# 11-Eicosenoic acid

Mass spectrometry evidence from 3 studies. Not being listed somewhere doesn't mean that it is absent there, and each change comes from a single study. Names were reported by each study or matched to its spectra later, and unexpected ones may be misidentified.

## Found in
  saliva (Homo sapiens)	1 study
  blood serum (Homo sapiens)	1 study
  clear cell renal cell carcinoma (Homo sapiens)	1 study
  kidney (Homo sapiens)	1 study

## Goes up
  immediately after race walk vs before race walk [serum of male student race-walking athletes]: 4.3-fold (n=19)